CELE_F49C12.15 Serine/arginine repetitive matrix protein 2-like in Caenorhabditis elegans [G5EEX7]

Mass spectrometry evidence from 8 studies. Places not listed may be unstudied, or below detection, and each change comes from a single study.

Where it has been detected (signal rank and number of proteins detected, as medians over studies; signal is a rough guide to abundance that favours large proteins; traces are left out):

* young adult: no. 1800 of 5200 (2 studies, 1100 to 2600)
* whole body: no. 2900 of 5200 (2 studies, 2400 to 3500)
* whole organism: no. 2800 of 4500 (2 studies, 2000 to 3600)

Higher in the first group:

* metformin (100 mM) vs untreated, in wild-type worms, in whole wild-type Caenorhabditis elegans worms grown on E. coli: 1.5-fold (n=3)

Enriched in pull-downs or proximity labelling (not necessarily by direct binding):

* UFD-3 TurboID pull-down vs no TurboID control, in streptavidin pull-downs from Caenorhabditis elegans worms: 8.2-fold (n=3)